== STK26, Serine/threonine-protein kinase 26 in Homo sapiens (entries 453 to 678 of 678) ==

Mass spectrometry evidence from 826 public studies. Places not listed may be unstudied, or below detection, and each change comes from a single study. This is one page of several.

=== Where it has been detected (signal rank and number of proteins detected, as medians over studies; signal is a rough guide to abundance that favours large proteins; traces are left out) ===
OVCAR-8 cells	#3900 of 6300 (2 studies, 3600 to 4200)
exocrine pancreas	#4000 of 6700 (1 study)
pancreatic neuroendocrine neoplasm	#4100 of 7000 (1 study)
A375 cells	#3900 of 6100 (9 studies, middle half 3100 to 4100)
pancreatic islets	#4200 of 6900 (1 study)
iPSC-derived macrophages	#4300 of 7200 (2 studies, 2900 to 5600)
pancreas	#4000 of 6200 (1 study)
BJ-5ta cells	#4000 of 6400 (1 study)
MFM223 and MDA-MB-231 cells	#4200 of 6900 (1 study)
VCaP cells	#4000 of 6300 (2 studies, 3700 to 4300)
metastatic pancreatic ductal adenocarcinoma tumor	#4200 of 7000 (1 study)
choroid plexus organoids	#4000 of 6300 (1 study)
liver spheroids	#3900 of 5900 (1 study)
pelvis bone marrow	#3800 of 5500 (1 study)
aortic endothelial cells	#4800 of 8600 (1 study)
OV81.2 cells	#4400 of 7200 (1 study)
midbrain organoids	#4200 of 6300 (1 study)
MEL202 R625G-DEG cells	#4800 of 7900 (1 study)
synovial membrane	#4500 of 7000 (1 study)
head and neck squamous cell carcinoma tumor	#5300 of 9200 (1 study)
liver endothelial cells	#5100 of 8400 (1 study)
organotypic epidermis	#4700 of 6700 (1 study)
cholangiocytes	#5000 of 7500 (1 study)
osteoblasts	#4900 of 7100 (1 study)
1321N1 cells	#6100 of 11000 (1 study)
blood outgrowth endothelial cells	#5300 of 8300 (1 study)
iPSC-derived dopaminergic neurons	#5800 of 8800 (1 study)
SK-MEL-28 cells	#6500 of 11000 (1 study)

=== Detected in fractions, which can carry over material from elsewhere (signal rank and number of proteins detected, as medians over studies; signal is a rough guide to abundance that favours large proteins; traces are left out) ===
HEK293F cells, cytoplasm	#290 of 5700 (1 study)
nasal epithelial cells, mucus	#350 of 4000 (1 study)
bronchial epithelial cells, mucus	#360 of 4000 (1 study)
KE-37 cells, centrosomes	#320 of 3000 (1 study)
MOLM-14 cells, extracellular vesicles	#350 of 2800 (1 study)
MM.1S cells, cell surface	#440 of 2900 (1 study)
PC-3 cells, extracellular vesicles	#280 of 1000 (1 study)
AMO-1 cells, cell surface	#540 of 3400 (1 study)
OVCAR-8 cells, cell surface	#340 of 1300 (1 study)
amniotic fluid, extracellular vesicles	#560 of 3400 (1 study)
LAPC-4 cells, extracellular vesicles	#780 of 5600 (1 study)
PLB-985 cells, extracellular vesicles (Homo sapiens with Aspergillus fumigatus)	#430 of 1500 (1 study)
Expi293F cells, extracellular vesicles	#590 of 2900 (1 study)
PLB-985 cells, extracellular vesicles	#450 of 1500 (1 study)
HEK293 cells, cytosol	#700 of 3500 (1 study)
SW480 cells, extracellular vesicles	#540 of 2000 (1 study)
primary NK cells, extracellular vesicles	#510 of 1700 (1 study)
Jurkat cells, extracellular vesicles	#800 of 4100 (2 studies, 720 to 870)
rhabdomyosarcoma cells, membranes	#940 of 4500 (1 study)
HEK293T cells, lysosomes	#730 of 2700 (1 study)
HEK293 cells, mitochondria	#1000 of 5600 (2 studies, 1000 to 1100)
HEK293F cells, nucleus	#1000 of 5100 (1 study)
HEK293T cells, REEP5-positive ER membrane vesicles	#950 of 3700 (1 study)
HEK293 cells, soluble fraction	#1100 of 4200 (1 study)
HEK293T cells, microsomes	#1500 of 6400 (1 study)
A549 cells, early endosomes (Homo sapiens with Influenza A virus)	#1600 of 7400 (1 study)
BLaER1 cells, chromatin	#1300 of 4800 (1 study)
LS1034 cells, culture medium	#1700 of 5700 (1 study)

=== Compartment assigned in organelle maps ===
cytosol	U2OS cells, HEK293 cells, SGBS adipocytes, SGBS preadipocytes, THP-1 cells, A549 cells

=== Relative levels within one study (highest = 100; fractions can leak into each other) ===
haematopoietic and lymphoid cancer cell lines 100, autonomic ganglia cancer cell lines 80, stomach cancer cell lines 56, breast cancer cell lines 52, down to thyroid cancer cells 10
embryoid bodies 100, induced pluripotent stem cells 98, foreskin fibroblasts 20
embryoid bodies 100, embryonic stem cells 95, foreskin fibroblasts 42
embryoid bodies 100, embryonic stem cells 94, foreskin fibroblasts 38
SET-2 cells 100, KG-1 cells 90, OCI-AML5 cells 85, HL-60 cells 85, down to THP-1 cells 30
SK-MEL-1 cells 100, G-361 cells 96, SH-4 cells 85, A375 cells 37, down to RPMI-7951 cells 17
KYSE-270 cells 100, COR-L24 cells 96, SU.86.86 cells 36, TT cells 6
embryonic stem cells 100, 2102Ep cells 34, foreskin fibroblasts 11
induced pluripotent stem cells 100, iPSC-derived endothelial cells 33, HUVEC 4
fractions of trophectoderm stem cells: extracellular vesicles 100, whole 23
vertebra 100, skull 58, pelvis 34
HEK293T cells 100, HCT116 cells 47, U2OS cells 46, RPE1 cells 33
HuH-6 cells 100, HLE cells 76, Huh7 cells 71, HuH-1 cells 71, down to PH5CH hepatocytes 3
K562 cells 100, A431 cells 64, Jurkat cells 57, MCF7 cells 52, down to SK-MEL-2 cells 6
Panc 10.05 cells 100, MIA PaCa-2 cells 79, PANC-1 cells 69, AsPC-1 cells 67, down to SW1990 cells 29
Huh-6 cells 100, HLE cells 76, HuH-1 cells 71, Huh7 cells 70, down to PH5CH-LTm cells 1
NCI-H1437 cells culture medium 100, NCI-H23 cells culture medium 43, NCI-H1975 cells culture medium 8
JHOC-5 cells 100, A2780 cells 72, CaOV3 cells 65, SK-OV-3 cells 63, down to OVSAHO cells 21
fractions of neural stem cells: cytosol 100, whole 88, nucleus 31
MOLM-16 cells 100, K562 cells 62, NOMO-1 cells 33
fractions of MDA-MB-231 cells: small extracellular vesicles 100, motile vesicles 99, large extracellular vesicles 67, blebbisomes 42

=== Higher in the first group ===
RTCB knockout vs non-targeting control, both pre-treated with interferon alpha [human A549 lung adenocarcinoma cells pre-treated with interferon alpha]: quantified only in RTCB KO (n=4)
SARS-CoV-2 infection vs mock [primary human brain astrocytes cultured from healthy cortical tissue]: 1.4× (n=3)
HIV-1 and SARS-CoV-2 co-infection vs mock [primary human brain astrocytes cultured from healthy cortical tissue]: 1.4× (n=3)
triple-negative breast tumor vs matched adjacent non-tumor tissue [surgically resected breast tissue from patients with triple-negative breast cancer]: 1.9× (n=9)
TSPAN2 overexpression vs CD63 overexpression [extracellular vesicles from human HEK-293T cells]: 1.7× (n=3)
HNF4A DNA-binding domain deletion vs wild type, at day 16 [immature hepatocytes (day 16 of differentiation) derived from human embryonic stem cells]: 1.7× (n=4)
replicative senescent vs proliferative cells [human IMR90 lung fibroblasts]: 1.6× (n=4)
ATG12 knockout vs wild type [day-12 induced neurons derived from human H9 embryonic stem cells]: 2.1× (n=3)
iPSC 201B7 vs parental dermal fibroblasts [human induced pluripotent stem cells 201B7 vs human dermal fibroblasts HDF1388 in culture]: 74× (n=3)
LPS (24 h) vs unstimulated [human iPSC-derived macrophages (KOLF2 line) differentiated in culture]: 1.7× (n=3)
day 34 vs day 22 of differentiation [kidney organoids differentiated from human induced pluripotent stem cells]: 3.9× (n=3)
co-culture with neural progenitor cells vs spheroids alone [human MCF-7 breast cancer cells FACS-sorted from 3D spheroids]: 1.4× (n=4)
tamoxifen-resistant (TAMR) vs parental, both serum-starved and unstimulated [human MCF7 breast cancer cells]: 2× (n=3)
tamoxifen-resistant (TAMR) cells with 4-hydroxytamoxifen vs parental cells in normal medium [human MCF7 breast cancer cells]: 1.8× (n=3)
radioresistant vs parental (radiosensitive) [human MDA-MB-231 triple-negative breast cancer cells]: 1.9× (n=3)
ALKAL2 with lorlatinib vs ALKAL2 alone, 24 h [human NB1 neuroblastoma cells]: 2.9× (n=2)
enlarged cells vs contact-inhibited cells, both in palbociclib for 6 days [human RPE1 cells arrested in G1 with palbociclib]: 1.3× (n=3)
heterozygous USP7 knockout vs wild type, undifferentiated [human SH-SY5Y neuroblastoma cells]: 1.6× (n=3)
2 days after wounding vs 1 day after wounding [full-thickness skin biopsies from leg wounds of healthy older adults]: 1.4× (n=14)
7 days after wounding vs 1 day after wounding [full-thickness skin biopsies from leg wounds of healthy older adults]: 1.3× (n=14)
leiomyosarcoma vs undifferentiated pleomorphic sarcoma [formalin-fixed paraffin-embedded soft tissue sarcoma tumours from patients]: 1.6× (n=10)
periprosthetic joint infection vs non-infectious arthroplasty failure [sonicate fluid from arthroplasty components removed at revision surgery from people]: 2.6× (n=24)
LPS + IFNγ (48 h) vs PBS control [PMA-differentiated human THP-1 macrophages]: 1.6× (n=4)
reconditioning with whole blood vs decellularized [tissue-engineered human veins]: 1.6× (n=15)
etoposide-resistant WERI-ETOR vs parental WERI-RB1 [human WERI-RB1 retinoblastoma cells]: 2.7× (n=5)

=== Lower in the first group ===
PRDX6 knockdown vs control siRNA, both with 4 Gy ionizing radiation [human A549 lung carcinoma cells]: 1.8× (n=3)
osteogenic induction for 14 days vs growth medium (day 0), control shRNA cells [human ASC/TERT1 adipose-derived mesenchymal stem cells carrying a control shRNA vector]: 2× (n=3)
EBV infection (4 days) vs uninfected [primary B cells isolated from human peripheral blood and cultured]: 1.5× (n=3)
EBV infection (7 days) vs uninfected [primary B cells isolated from human peripheral blood and cultured]: 1.5× (n=3)
EBV infection (14 days) vs uninfected [primary B cells isolated from human peripheral blood and cultured]: 1.5× (n=3)
EBV infection (28 days) vs uninfected [primary B cells isolated from human peripheral blood and cultured]: 1.7× (n=3)
day 25 vs day 0 of differentiation [human cerebral organoids derived from stem cells]: 2.2× (n=4)
day 43 vs day 0 of differentiation [human cerebral organoids derived from stem cells]: 2.8× (n=4)
day 70 vs day 0 of differentiation [human cerebral organoids derived from stem cells]: 2.7× (n=4)
day 120 vs day 0 of differentiation [human cerebral organoids derived from stem cells]: 2.8× (n=4)
cortical organoids (IDMA medium) vs undifferentiated iPSCs [10-week cortical organoids differentiated from human induced pluripotent stem cells vs human induced pluripotent stem cells (UCLiOO017-A-1 line)]: 8.2× (n=3)
cortical organoids (BrainPhys medium) vs undifferentiated iPSCs [10-week cortical organoids differentiated from human induced pluripotent stem cells vs human induced pluripotent stem cells (UCLiOO017-A-1 line)]: 18× (n=3)
14 days of differentiation (PBS) vs undifferentiated [human neural stem cells differentiated in culture for 14 days vs human neural stem cells in culture]: 1.6× (n=3)
Barrett's esophagus vs normal esophagus [esophageal biopsies from humans]: 2× (n=5)
indisulam (24 h) vs DMSO [human HCT116 cells]: 1.5× (n=6)
TSPAN3 overexpression vs CD63 overexpression [extracellular vesicles from human HEK-293T cells]: 1.6× (n=3)
LYSET knockout vs wild type [lysosomes purified from human HEK293T cells]: 1.8× (n=3)
day 12 of hepatogenic differentiation vs day 0 undifferentiated [human induced pluripotent stem cells undergoing hepatogenic differentiation]: 2× (n=4)
day 12 of HC3X differentiation vs day 0 undifferentiated [human induced pluripotent stem cells undergoing hepatogenic differentiation]: 1.9× (n=4)
miR-940 overexpression vs control pre-miR transfection [human HT-1080 fibrosarcoma cells]: 3.9× (n=4)
day 7 vs day 0 of differentiation [human imBMEP-A immortalized bone marrow erythroid progenitor cells]: 1.9× (n=8)
Ngn2-induced neurons (18 days) vs hiPSCs [human hiPSC-derived Ngn2-induced neurons vs human hiPSCs]: 11× (n=2)
day 1 vs day 0 of neuronal differentiation [H9 human embryonic stem cells differentiating into induced neurons by NGN2 induction]: 1.6× (n=2)
day 2 vs day 0 of neuronal differentiation [H9 human embryonic stem cells differentiating into induced neurons by NGN2 induction]: 2.7× (n=2)
day 4 vs day 0 of neuronal differentiation [H9 human embryonic stem cells differentiating into induced neurons by NGN2 induction]: 3.9× (n=2)
day 6 vs day 0 of neuronal differentiation [H9 human embryonic stem cells differentiating into induced neurons by NGN2 induction]: 5× (n=2); this study has 3 more such comparisons
day 40 neurons vs undifferentiated iPSCs [human iPSC-derived NGN2-induced glial-free excitatory neurons (igNeurons) differentiated from iPSCs]: quantified only in iPSC day 0 (n=3)
day 7 of neuronal induction vs undifferentiated iPSCs [human iPSC-derived cells carrying doxycycline-inducible NGN2, cultured feeder-free]: 5× (n=3)
day 14 of neuronal induction vs undifferentiated iPSCs [human iPSC-derived cells carrying doxycycline-inducible NGN2, cultured feeder-free]: 7.1× (n=3)
day 3 of neuronal differentiation vs undifferentiated iPSCs [human KOLF2.1J iPSCs differentiated into neurons in culture]: 4.1× (n=5)
day 7 of neuronal differentiation vs undifferentiated iPSCs [human KOLF2.1J iPSCs differentiated into neurons in culture]: 13× (n=5)
day 10 of neuronal differentiation vs undifferentiated iPSCs [human KOLF2.1J iPSCs differentiated into neurons in culture]: 16× (n=5)
day 14 of neuronal differentiation vs undifferentiated iPSCs [human KOLF2.1J iPSCs differentiated into neurons in culture]: 19× (n=5); this study has 2 more such comparisons
day 3 vs day 0 of doxycycline-induced NGN3 differentiation [human NGN3-inducible iPSC-derived neurons (NGN3m line) differentiated in culture]: 2.5× (n=3)
day 5 vs day 0 of doxycycline-induced NGN3 differentiation [human NGN3-inducible iPSC-derived neurons (NGN3m line) differentiated in culture]: 2.6× (n=3)
day 7 of differentiation vs day 0 iPSCs [human Ff-I01 iPSCs differentiated into hepatocyte-like cells in 2D culture]: 1.6× (n=3)
day 9 of differentiation vs day 0 iPSCs [human Ff-I01 iPSCs differentiated into hepatocyte-like cells in 2D culture]: 1.9× (n=3)
day 11 of differentiation vs day 0 iPSCs [human Ff-I01 iPSCs differentiated into hepatocyte-like cells in 2D culture]: 1.5× (n=3)
day 13 of differentiation vs day 0 iPSCs [human Ff-I01 iPSCs differentiated into hepatocyte-like cells in 2D culture]: 1.8× (n=3); this study has 2 more such comparisons
100 nM CG-428 (2 h) vs DMSO [human KM-12 colorectal cancer cells]: 1.7× (n=3)
LNCaP prostate cancer cells vs benign RWPE-1 cells, both in MEM [human LNCaP prostate cancer cells vs human RWPE-1 benign prostate epithelial cells]: 1.8× (n=3)
day 15 of differentiation vs day 0, wild type [human LUHMES cells differentiated towards neurons in culture]: 2.7× (n=3)
M2 macrophages vs monocytes [monocyte-derived myeloid cells from healthy human blood donors vs monocytes from healthy human blood donors]: 2× (n=3)
TGF-β1 (10 days) vs untreated [human MCF10A cells]: 1.3× (n=2)
doxycycline-induced EWSR1-FLI1 knockdown vs untreated [human MHH-ES-1 Ewing sarcoma cells with doxycycline-inducible EWSR1-FLI1 shRNA]: 2.2× (n=3)
100 nM crenolanib vs DMSO control [extracellular vesicles secreted by human MOLM-14 acute myeloid leukemia cells]: 1.6× (n=3)
10 nM crenolanib plus 50 nM HPI-1 vs DMSO control [extracellular vesicles secreted by human MOLM-14 acute myeloid leukemia cells]: 1.5× (n=3)
differentiation time point 10 vs time point 1 [human iPSC-derived patterned motor neurons]: 2.9× (n=2)
CAF-induced MDSC vs immature dendritic cells [monocyte-derived myeloid cells from healthy human blood donors]: 2.5× (n=3)
day 21 neural stem cells vs day 0 iPSCs [3D neural stem cell spheroids derived from human SBAD2 iPSCs by neural induction vs human SBAD2 induced pluripotent stem cells]: 2× (n=5)
MEK inhibitor (72 h) vs DMSO [human high-grade serous ovarian cancer cells]: 2.2× (n=3)
500 nM brequinar (7 days) vs DMSO [human PaTu-8902 pancreatic cancer cells]: 1.4× (n=3)
5 uM brequinar (7 days) vs DMSO [human PaTu-8902 pancreatic cancer cells]: 1.3× (n=3)
doxycycline-induced EWSR1-FLI1 knockdown vs untreated [human RD-ES Ewing sarcoma cells with doxycycline-inducible EWSR1-FLI1 shRNA]: 2.7× (n=3)
differentiated vs undifferentiated, wild type [human SH-SY5Y neuroblastoma cells]: 4× (n=3)
FB23-2 (8 µM, 24 h) vs DMSO [patient-derived SU-DIPGXIII diffuse midline glioma cells]: 1.5× (n=3)
oxaliplatin vs untreated, both with scramble siRNA [human SW620 colorectal cancer cells]: quantified only in siScramble (n=3)
Pladienolide B (1.5 nM, 48 h) vs untreated [human SW620 colorectal adenocarcinoma cells]: 1.3× (n=3)
day 60 vs day 40 [intact dorsal forebrain-enriched telencephalic organoids grown from human H9 embryonic stem cells]: 1.3× (n=3)
day 90 vs day 60 [intact dorsal forebrain-enriched telencephalic organoids grown from human H9 embryonic stem cells]: 1.4× (n=3)
hypospermatogenesis vs obstructive azoospermia with normal spermatogenesis [formalin-fixed paraffin-embedded testis biopsies from men with azoospermia]: 2.7× (n=9)
Sertoli cell only syndrome vs obstructive azoospermia with normal spermatogenesis [formalin-fixed paraffin-embedded testis biopsies from men with azoospermia]: 8.1× (n=9)
Sertoli cell only syndrome vs hypospermatogenesis [formalin-fixed paraffin-embedded testis biopsies from men with azoospermia]: 2.2× (n=9)
PMA-differentiated M0 macrophages vs undifferentiated THP-1 monocytes [PMA-differentiated human THP-1 macrophages vs human THP-1 cells]: 3.6× (n=3)
TA shRNA knockdown vs no knockdown, both with doxycycline for 9 days [human WaGa Merkel cell carcinoma cells]: 1.8× (n=3)

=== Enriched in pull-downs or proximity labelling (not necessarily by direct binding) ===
XO44 probe pull-down vs no-probe control [XO44 probe pull-downs from human HEK293T cells]: 39× (n=2)
XO44 probe vs no probe [XO44 kinase-probe pull-downs from human HEK293T cells]: 36× (n=2)
with hydroxylamine vs without hydroxylamine [acyl-biotin exchange pull-downs from human HEK293T cells]: 8.4× (n=2)
AKAP2 pull-down vs empty vector pull-down [Strep-Tactin pull-downs from human HEK293T cells]: quantified only in AKAP2 bait (n=3)
probe XO44 (2 µM, 1 h) vs DMSO [probe-labelled proteins enriched by NeutrAvidin pull-down from human Jurkat cells]: 4.5× (n=3)
probe 5a (2 µM, 1 h) vs DMSO [probe-labelled proteins enriched by NeutrAvidin pull-down from human Jurkat cells]: 2.5× (n=3)
XO44 probe vs DMSO without probe [streptavidin pull-downs from human MV4-11 cells]: 290× (n=2)
XO44 probe vs no-probe vehicle [XO44 probe pull-downs from human MV4-11 cells]: 33× (n=2)
XO44 probe vs no probe [XO44 probe pull-downs from human MV4-11 cells]: 48× (n=2)

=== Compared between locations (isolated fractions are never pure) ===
embryonal carcinoma cells vs foreskin fibroblasts [Homo sapiens]: 3.2× higher (n=3)
late vs early endosomes, infected without amphotericin B [Homo sapiens A549 cells]: 1.8× lower (n=3)
cancer-associated fibroblasts vs cancer cell lines [Homo sapiens]: 4.4× lower (n=3)
nucleus vs cytosol, resting cells [Homo sapiens CD4+ T cells]: 2.6× lower (n=3)
membrane/organelle fraction vs cytosol, resting cells [Homo sapiens CD4+ T cells]: 2× lower (n=3)
cultured fibroblasts vs cultured keratinocytes [Homo sapiens]: 4.5× lower (n=5)
embryonic stem cells vs foreskin fibroblasts [Homo sapiens]: 8.4× higher (n=3)
fibroblasts vs embryonic stem cells [Homo sapiens]: 2.4× lower (n=3)
fibroblasts vs iPSCs [Homo sapiens]: 4.6× lower (n=3)
foreskin fibroblasts vs H9 embryonic stem cells [Homo sapiens]: 2.3× lower (n=3)
foreskin fibroblasts vs HS980 embryonic stem cells [Homo sapiens]: 2.5× lower (n=3)
immortalized HCMEC/D3 cells vs primary HBMVEC [Homo sapiens]: 3.1× lower (n=3)
HCT116 vs HCT15 cells, both with BSA vehicle [Homo sapiens]: 1.5× lower (n=6)
nuclear fraction vs cytoplasmic fraction [Homo sapiens HEK293F cells]: 3.5× lower (n=4)
microsomes vs cell lysate [human HEK293T cells expressing cleavable epitope-tagged REEP5]: 1.5× lower (n=3)
microsomes vs cell lysate [human HEK293T cells expressing cleavable epitope-tagged SEC61b]: 1.4× lower (n=3)
HepG2 cells vs PH5CH hepatocytes [Homo sapiens]: 15× higher (n=3)
HLE cells vs PH5CH hepatocytes [Homo sapiens]: 16× higher (n=3)
HT-29 cells vs iPSCs [Homo sapiens]: 1.4× lower (n=3)
HUVECs vs iPSCs [Homo sapiens]: 23× lower (n=3)
100,000 g pellet vs 10,000 g pellet [extracellular vesicles from conditioned medium of human Jurkat cells]: 2.1× higher (n=3)
monocytes vs CD8+ T cells [Homo sapiens]: 1.9× lower (n=4)
nucleus vs whole cell input [human neural stem cells]: 2.2× lower (n=4)
nucleus vs cytosol [human neural stem cells]: 2.7× lower (n=4)
RKO cells vs iPSCs [Homo sapiens]: 1.6× lower (n=3)
skull vs pelvis [Homo sapiens]: 1.6× higher (n=15)
skull vs vertebra [Homo sapiens]: 1.7× lower (n=15)
extracellular vesicles vs whole cell lysate [Homo sapiens trophectoderm stem cells]: 4.4× higher (n=6)

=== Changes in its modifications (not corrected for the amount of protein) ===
S246 phosphorylation (Q9P289): okadaic acid vs untreated [human retinal pigment epithelial cells]: 1.5× lower (n=3)
S300 phosphorylation (Q9P289): DYRK1A(WT)-SFB overexpression vs parental [human RPE-1 retinal pigment epithelial cells]: 1.5× higher (n=4)
S300 phosphorylation (Q9P289): kinase-dead DYRK1A(K188R)-SFB vs wild-type DYRK1A-SFB overexpression [human RPE-1 retinal pigment epithelial cells]: 1.5× lower (n=4)
S4 phosphorylation (Q9P289): SARS-CoV-2 infection (24 h) vs mock [human A549-ACE2 cells]: 1.7× higher (n=3)
S4 phosphorylation (Q9P289): prostaglandin E2 vs untreated [human primary CD8+ T cells]: 7.1× higher (n=5)
S4 phosphorylation (Q9P289): Salmonella infection (30 min) vs uninfected [human HCT116 cells]: 1.8× higher (n=3)
S4 phosphorylation (Q9P289): activation for 15 min vs unstimulated [human Jurkat T cells]: 2.8× higher (n=3)
S4 phosphorylation (Q9P289): activation for 6 h vs unstimulated [human Jurkat T cells]: 4.7× higher (n=3)
S4 phosphorylation (Q9P289): activation for 18 h vs unstimulated [human Jurkat T cells]: 4.1× higher (n=3)
S4 phosphorylation (Q9P289): cisplatin for 24 h vs untreated, V5 control cells [human OVCAR5 ovarian cancer cells]: 1.7× lower (n=4)
S4 phosphorylation (Q9P289): cisplatin for 24 h vs untreated, V5-CT45 cells [human OVCAR5 ovarian cancer cells]: 2.2× lower (n=4)
S4 phosphorylation (Q9P289): USP7 inhibitor (2 h) vs untreated [human retinal pigment epithelial cells]: 2.4× higher (n=3)
S4 phosphorylation (Q9P289): USP7 inhibitor (4 h) vs untreated [human retinal pigment epithelial cells]: 2.4× higher (n=2)
S4 phosphorylation (Q9P289): okadaic acid vs untreated [human retinal pigment epithelial cells]: 1.9× higher (n=3)
S4 phosphorylation (Q9P289): SCF (30 min) vs untreated [human skin-derived mast cells cultured from skin]: 2.2× higher (n=3)
S4 phosphorylation (Q9P289): SCF (30 min) vs untreated [human skin-derived mast cells cultured from foreskin tissue]: 2.2× higher (n=3)
S4 phosphorylation (Q9P289): 8 days vs 0 min of differentiation [human pluripotent stem cells differentiating into cerebral organoids]: 1.6× lower (n=4)
S4 phosphorylation (Q9P289): lipid-tethered Siglec-9 glycopolypeptide vs vehicle, both with LPS for 5 min [CMAS knockout THP-1 macrophages stimulated with LPS]: 2.4× higher (n=3)
S415 phosphorylation (Q9P289): DYRK1A(WT)-SFB overexpression vs parental [human RPE-1 retinal pigment epithelial cells]: 1.8× lower (n=4)
T178 phosphorylation (Q9P289): vvDD-IL2 vaccinia virus infection vs mock [human PANC-1 pancreatic carcinoma cells]: 2× lower (n=4)
T178 phosphorylation (Q9P289): 8 days vs 0 min of differentiation [human pluripotent stem cells differentiating into cerebral organoids]: 1.5× lower (n=4)